## Sister chromatid cohesion protein PDS5 homolog B (Pds5b) in Rattus norvegicus

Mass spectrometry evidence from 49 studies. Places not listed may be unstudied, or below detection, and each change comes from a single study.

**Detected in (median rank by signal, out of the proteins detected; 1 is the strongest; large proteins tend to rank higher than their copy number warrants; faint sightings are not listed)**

* R28 cells; no. 63 of 4200 (1 study)
* neurointermediate lobe of pituitary; no. 460 of 7400 (2 studies, 390 to 540)
* INS-1 832/13 cells; no. 390 of 3200 (1 study)
* INS-1 cells; no. 650 of 5000 (1 study)
* INS-1E cells; no. 1000 of 6300 (2 studies, 930 to 1100)
* heart primordium; no. 1100 of 7200 (1 study)
* RCS cells; no. 800 of 3400 (1 study)
* thymus; no. 890 of 3800 (1 study)
* primitive heart tube; no. 1200 of 7100 (1 study)
* astrocytes; no. 880 of 3700 (1 study)
* lateral septum; no. 1200 of 3800 (1 study)
* cardiomyocytes; no. 1200 of 3500 (2 studies, 990 to 1300)
* spleen; no. 1100 of 2600 (1 study)
* kidney; no. 1900 of 7300 (3 studies, 1700 to 3200)
* C6 cells; no. 850 of 1300 (1 study)
* ovary; no. 1200 of 2400 (1 study)
* cardiomyocyte-neuron co-culture; no. 1300 of 2500 (1 study)
* cortical neurons; no. 1800 of 4700 (1 study)
* Sertoli cells; no. 1800 of 4400 (1 study)
* glomerulus; no. 2200 of 6200 (1 study)
* lung; no. 2000 of 5100 (3 studies, 1200 to 3200)
* testis; no. 1500 of 2900 (1 study)
* left atrium; no. 2300 of 5600 (1 study)
* liver; no. 1900 of 3700 (4 studies, 1200 to 2600)
* NR8383 cells; no. 2400 of 6000 (1 study)
* heart; no. 2500 of 6500 (2 studies, 1800 to 3300)
* brain; no. 1900 of 3600 (4 studies, 1700 to 2200)
* spinal cord; no. 2600 of 6200 (3 studies, 580 to 2600)
* right atrium; no. 2600 of 5700 (1 study)
* left ventricle; no. 2600 of 5400 (1 study)
* right ventricle; no. 2600 of 5300 (1 study)
* spermatids; no. 2300 of 4200 (1 study)
* spermatocytes; no. 2400 of 4300 (1 study)
* hippocampus; no. 3300 of 8000 (3 studies, 2700 to 5500)
* submandibular gland; no. 2600 of 4700 (1 study)
* PC12 cells; no. 2200 of 3600 (1 study)
* cultured neuronal cells; no. 3000 of 6300 (1 study)
* frontal cortex; no. 3400 of 6700 (1 study)
* atrial cardiomyocytes; no. 2800 of 4400 (1 study)
* cerebellum molecular layer; no. 3300 of 5100 (1 study)
* kidney tubules; no. 3600 of 5900 (1 study)
* bone marrow mesenchymal stromal cells; no. 4000 of 7300 (1 study)

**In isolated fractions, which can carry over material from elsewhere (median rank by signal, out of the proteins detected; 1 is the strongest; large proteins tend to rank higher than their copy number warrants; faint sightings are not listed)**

* INS-1E cells, nucleus; no. 270 of 9300 (1 study)
* INS-1E cells, membranes; no. 490 of 9300 (1 study)
* L6 myoblasts, membranes; no. 530 of 6200 (1 study)

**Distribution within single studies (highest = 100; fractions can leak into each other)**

* fractions of INS-1E cells: nucleus 100, membranes 31, whole 15, cytoplasm 1

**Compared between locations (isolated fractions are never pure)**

* cytoplasm vs total lysate [Rattus norvegicus INS-1E cells]: 24x lower (n=3)
* membrane fraction vs total lysate [Rattus norvegicus INS-1E cells]: 1.7x higher (n=3)
* nucleus vs total lysate [Rattus norvegicus INS-1E cells]: 6.2x higher (n=3)
* tubules vs glomeruli, after ex vivo perifusion [Rattus norvegicus]: 4.3x lower (n=3)

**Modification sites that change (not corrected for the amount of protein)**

* S1162 phosphorylation (Q6TRW4): hyperosmotic stress vs untreated [differentiated rat L6 myotubes]: 1.5x lower (n=3)
* S1365 phosphorylation (Q6TRW4): hyperosmotic stress vs untreated [differentiated rat L6 myotubes]: 5.1x lower (n=3)
* S1382 phosphorylation (Q6TRW4): hyperosmotic stress vs untreated [differentiated rat L6 myotubes]: 1.5x lower (n=3)
* T1369 phosphorylation (Q6TRW4): hyperosmotic stress vs untreated [differentiated rat L6 myotubes]: 1.7x lower (n=3)
* T1380 phosphorylation (Q6TRW4): myocardial hypertrophy and fibrosis model vs control [rat cardiac cells in an in vitro model of myocardial hypertrophy and fibrosis]: 1.6x lower (n=3)